**MBD1 – Methyl-CpG-binding domain protein 1, Homo sapiens (entries 1 to 175 of 351)**

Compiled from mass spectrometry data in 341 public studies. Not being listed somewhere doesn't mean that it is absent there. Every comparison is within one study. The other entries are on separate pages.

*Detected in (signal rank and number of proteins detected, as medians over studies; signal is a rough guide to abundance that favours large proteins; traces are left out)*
* brain organoids (Homo sapiens with Oropouche virus)	no. 1300 of 5200 (1 study)
* NCI-H660 cells	no. 1800 of 9500 (1 study)
* NALM-6 cells	no. 2100 of 8100 (1 study)
* RC-K8 cells	no. 2100 of 7800 (1 study)
* U937 cells	no. 1900 of 5800 (2 studies, 1400 to 2400)
* NCI-H929 cells	no. 2400 of 8500 (1 study)
* iPSC-derived neural cells	no. 2400 of 8300 (1 study)
* D283 Med cells	no. 2600 of 9600 (1 study)
* JJN-3 cells	no. 2400 of 8400 (1 study)
* skin tumor	no. 2100 of 6500 (1 study)
* KMS-34 cells	no. 1900 of 4700 (1 study)
* JSQ-3 cells	no. 1600 of 3300 (1 study)
* CD4+ T cells	no. 2500 of 7700 (2 studies, 1800 to 3100)
* K029A cells	no. 2300 of 6600 (1 study)
* 1BR3-hTERT cells	no. 2500 of 7400 (1 study)
* Flp-In T-REx 293 cells	no. 2700 of 8300 (1 study)
* AML blasts	no. 2300 of 5800 (2 studies, 2200 to 2300)
* embryoid bodies	no. 2500 of 7200 (1 study)
* naive T cells	no. 2300 of 5400 (1 study)
* OCI-Ly1 cells	no. 2900 of 7900 (1 study)
* CD34+ hematopoietic stem/progenitor cells	no. 2700 of 7000 (1 study)
* luminal progenitor cells	no. 2600 of 5800 (1 study)
* N/TERT-1 keratinocytes	no. 2800 of 6900 (1 study)
* breast tumor	no. 2300 of 4600 (1 study)
* neurons	no. 2600 of 5800 (1 study)
* tumor	no. 2700 of 6200 (1 study)
* MelJuSo cells	no. 2800 of 6700 (1 study)
* WM239A cells	no. 2900 of 7200 (1 study)
* LP-1 cells	no. 3100 of 8100 (1 study)
* pancreatic neuroendocrine neoplasm	no. 2900 of 7000 (1 study)
* hTERT RPE-1 cells	no. 3000 of 7100 (1 study)
* TIG-3 cells	no. 2900 of 6700 (1 study)
* iPSC-derived neuronal cells	no. 3100 of 7600 (1 study)
* AMO-1 cells	no. 2600 of 5300 (1 study)
* bone marrow plasma cells	no. 2500 of 4900 (2 studies, 2100 to 3000)
* HPAC cells	no. 2800 of 6100 (1 study)
* CD8+ CAR-T cells	no. 2900 of 6400 (1 study)
* spleen	no. 2100 of 3200 (1 study)
* SK-MEL-28 cells	no. 3800 of 11000 (1 study)
* double-positive cells	no. 2800 of 5800 (1 study)
* conventional CD4+ T cells	no. 2000 of 3000 (1 study)
* Huh7 cells	no. 3300 of 8200 (5 studies, 2200 to 5000)
* regulatory T cells	no. 2100 of 3100 (1 study)
* MOLT-4 cells	no. 2800 of 5600 (2 studies, 2700 to 2900)
* CD34+ bone marrow cells	no. 2400 of 4100 (1 study)
* aortic smooth muscle cells	no. 2700 of 5300 (1 study)
* H9 embryonic stem cells	no. 2500 of 4600 (1 study)
* testis	no. 2900 of 5700 (1 study)
* T-REx-293 cells	no. 3600 of 8900 (1 study)
* kidney organoids	no. 2500 of 4200 (1 study)
* CD4+CCR6+ T cells	no. 2700 of 5000 (1 study)
* iPSC-derived cardioids	no. 2600 of 4600 (1 study)
* RPMI-8226 cells	no. 3000 of 6200 (2 studies, 2000 to 4100)
* neutrophils	no. 2800 of 5000 (1 study)
* iPSC-derived dopaminergic neurons	no. 3700 of 8800 (1 study)
* iPSC-derived macrophages	no. 3800 of 9100 (1 study)
* SEM cells	no. 3600 of 8100 (1 study)
* Kasumi-1 cells	no. 2700 of 4500 (1 study)
* medulloblastoma	no. 3500 of 7700 (2 studies, 3300 to 3700)
* pancreatic cancer cells	no. 3200 of 6300 (3 studies, 2700 to 4400)
* HFFF2 cells	no. 3300 of 6700 (1 study)
* ovarian clear cell carcinoma cells	no. 3200 of 6100 (1 study)
* Merkel cell carcinoma xenograft tumor (Homo sapiens with Mus musculus)	no. 4200 of 11000 (1 study)
* K562 cells	no. 3600 of 7700 (5 studies, 2800 to 5700)
* mature monocyte-derived dendritic cells (Homo sapiens with human herpesvirus 1)	no. 2500 of 3800 (1 study)
* breast	no. 3200 of 5900 (1 study)
* mobilized peripheral blood CD34+ cells	no. 3800 of 8300 (1 study)
* HT-1080 cells	no. 3800 of 8200 (1 study)
* AC16 cells (Homo sapiens with Severe acute respiratory syndrome coronavirus 2)	no. 2700 of 4400 (1 study)
* peripheral blood mononuclear cells	no. 3200 of 6100 (2 studies, 2500 to 4000)
* PC-3 cells	no. 4000 of 9000 (1 study)
* PEO1 cells	no. 3300 of 6300 (1 study)
* OCI-AML3 cells	no. 2700 of 4200 (2 studies, 2600 to 2800)
* medulloblastoma tumor	no. 3800 of 8300 (1 study)
* SCC13 cells	no. 2800 of 4400 (1 study)
* iPSC-derived cardiomyocytes	no. 4400 of 11000 (1 study)
* memory T cells	no. 3100 of 5500 (1 study)
* AML cells	no. 3200 of 5700 (3 studies, 2400 to 3600)
* iPSC-derived astrocytes	no. 3100 of 5200 (1 study)
* neural progenitor cells	no. 3500 of 6700 (2 studies, 2800 to 4200)
* valve interstitial cells	no. 3700 of 7600 (1 study)
* LNCaP cells	no. 3700 of 7600 (2 studies, 3500 to 4000)
* pleura	no. 3200 of 5500 (1 study)
* SH-SY5Y cells	no. 3800 of 8000 (10 studies, middle half 2900 to 4700)
* blood neutrophils	no. 2800 of 4400 (2 studies, 2700 to 3000)
* KBM-7 cells	no. 3700 of 7500 (1 study)
* peripheral blood leukemia cells	no. 3200 of 5600 (3 studies, 2800 to 3300)
* Ishikawa cells	no. 3600 of 6800 (1 study)
* retinal pigment epithelium	no. 3700 of 7100 (1 study)
* VCaP cells	no. 3700 of 7100 (1 study)
* peripheral blood AML blasts	no. 3200 of 5500 (1 study)
* patient-derived glioblastoma cells	no. 2800 of 4100 (1 study)
* OPM-2 cells	no. 3900 of 8100 (1 study)
* HMy2.C1R cells	no. 3900 of 7700 (1 study)
* CD4+ CAR-T cells	no. 3200 of 5100 (1 study)
* mesenchymal stem cells	no. 3700 of 7200 (2 studies, 3000 to 4400)
* foreskin fibroblasts	no. 3800 of 7200 (1 study)
* JeKo-1 cells	no. 3300 of 5500 (1 study)
* TEX cells	no. 3700 of 6800 (1 study)
* 22Rv1 cells	no. 3400 of 5600 (2 studies, 3200 to 3500)
* HAP1 cells	no. 3800 of 7200 (6 studies, 2000 to 5100)
* leukemic stem/progenitor cells	no. 4000 of 7800 (1 study)
* giant cell tumor of bone cells	no. 3800 of 7000 (1 study)
* KYSE-270 cells	no. 4100 of 8300 (1 study)
* MIA PaCa-2 cells	no. 3800 of 6900 (4 studies, 2500 to 5500)
* cancer cell lines	no. 3900 of 7300 (1 study)
* fibroblasts (Homo sapiens with Murine respirovirus)	no. 3900 of 7300 (1 study)
* urothelial cells (Homo sapiens with BK polyomavirus)	no. 4000 of 7500 (1 study)
* fibroblasts	no. 3900 of 7300 (3 studies, 3700 to 4300)
* lung	no. 4500 of 9800 (2 studies, 4200 to 4900)
* cerebral organoids	no. 3600 of 6100 (3 studies, 1800 to 4800)
* MCF7 and T47D cells	no. 4000 of 7400 (1 study)
* KCNR cells	no. 4300 of 8700 (1 study)
* OV231 cells	no. 3900 of 7200 (1 study)
* MM.1S cells	no. 3400 of 5400 (5 studies, 2100 to 4100)
* OCI-AML2 cells	no. 3100 of 4400 (1 study)
* urothelial cells	no. 4000 of 7500 (1 study)
* iPSC-derived endothelial cells	no. 3800 of 6700 (1 study)
* Jurkat cells	no. 3700 of 6500 (8 studies, middle half 2900 to 4700)
* HEK293 cells	no. 3900 of 7200 (15 studies, middle half 3400 to 4600)
* THP-1 cells	no. 3600 of 6100 (8 studies, middle half 2200 to 3900)
* HL-60 cells	no. 3600 of 5800 (2 studies, 3400 to 3700)
* MDA-MB-468 cells	no. 4400 of 8800 (2 studies, 3700 to 5000)
* SUM159PT cells	no. 3900 of 6800 (2 studies, 3800 to 3900)
* granulosa cells	no. 3600 of 5700 (1 study)
* cardiac organoids	no. 3800 of 6600 (1 study)
* proximal tubular epithelial cells	no. 3800 of 6400 (1 study)
* Hs 578T cells	no. 3600 of 5800 (1 study)
* colorectal cancer organoids	no. 3800 of 6300 (2 studies, 3300 to 4200)
* HFFF-TERT fibroblasts (Homo sapiens with Human betaherpesvirus 5)	no. 4000 of 7000 (2 studies, 3900 to 4100)
* MCF7 cells	no. 4300 of 8000 (7 studies, 540 to 5500)
* iPSC-derived microglia	no. 3800 of 6500 (1 study)
* MEL202 R625G-DEG cells	no. 4200 of 7900 (1 study)
* HEK293T cells	no. 3600 of 5800 (13 studies, middle half 3200 to 4400)
* head and neck squamous cell carcinoma tumor	no. 4600 of 9200 (1 study)
* H441 cells	no. 4200 of 7600 (1 study)
* fibroblasts (Homo sapiens with Human betaherpesvirus 5)	no. 4000 of 6900 (1 study)
* MEG-01 cells	no. 4100 of 7300 (2 studies, 3400 to 4900)
* U2OS cells	no. 4300 of 7700 (4 studies, 3800 to 6900)
* telencephalic organoids	no. 3700 of 5900 (1 study)
* THP-1 macrophages	no. 3900 of 6300 (2 studies, 2900 to 4800)
* colon cancer cells	no. 3800 of 6100 (1 study)
* mammary xenograft tumor (Homo sapiens with Mus musculus)	no. 4400 of 8100 (1 study)
* iPSC-derived neurons	no. 4400 of 8100 (3 studies, 2700 to 5400)
* MDA-MB-231 cells	no. 4100 of 7000 (4 studies, 3000 to 6500)
* lentoid bodies	no. 4600 of 8700 (1 study)
* iPSC-derived retinal pigment epithelium	no. 4300 of 7600 (1 study)
* ARPE-19 cells	no. 4500 of 8300 (1 study)
* SNU-C5 cells	no. 4400 of 8000 (1 study)
* organotypic epidermis	no. 4100 of 6700 (1 study)
* osteosarcoma cells	no. 4200 of 7100 (1 study)
* low-grade serous ovarian carcinoma cell lines	no. 3700 of 5500 (1 study)
* HFFF-TERT fibroblasts (Homo sapiens with human cytomegalovirus)	no. 3800 of 5800 (1 study)
* HMC3 cells	no. 4500 of 8100 (2 studies, 4100 to 5000)
* SNU-C5 cells (Homo sapiens with Escherichia coli)	no. 4800 of 9100 (1 study)
* induced pluripotent stem cells	no. 4400 of 7500 (4 studies, 3300 to 5300)
* A375 cells	no. 4600 of 8100 (3 studies, 4600 to 5000)
* BT-20 cells	no. 4600 of 8100 (1 study)
* Hep3B2.1-7 cells	no. 4200 of 6600 (1 study)
* iPSC-derived cardiac cells	no. 4300 of 6800 (1 study)
* PLB-985 cells	no. 4000 of 5900 (1 study)
* UT-7 cells	no. 4000 of 5900 (1 study)
* embryonic stem cells	no. 4400 of 7200 (5 studies, 2900 to 4800)
* cervical squamous cell carcinoma cells	no. 4100 of 6300 (1 study)
* HFFF2 cells (Homo sapiens with Human betaherpesvirus 5)	no. 4300 of 6800 (1 study)
* A549 cells	no. 4600 of 7900 (5 studies, 3400 to 5900)
* bone marrow mesenchymal stem cells	no. 4400 of 7100 (1 study)
* THP-1 macrophages (Homo sapiens with Vaccinia virus)	no. 4400 of 7200 (1 study)
* ovarian tumor	no. 4500 of 7300 (1 study)
* TT cells	no. 4700 of 8100 (1 study)
* pancreatic tumor	no. 4800 of 8200 (2 studies, 4400 to 5200)
* MRC-5 cells (Homo sapiens with Simian adenovirus Y25 with Severe acute respiratory syndrome coronavirus 2)	no. 4100 of 5900 (1 study)
* MAST109 cells	no. 4900 of 8700 (1 study)
* VL-17A cells	no. 4100 of 6100 (1 study)
* pancreas	no. 4200 of 6200 (1 study)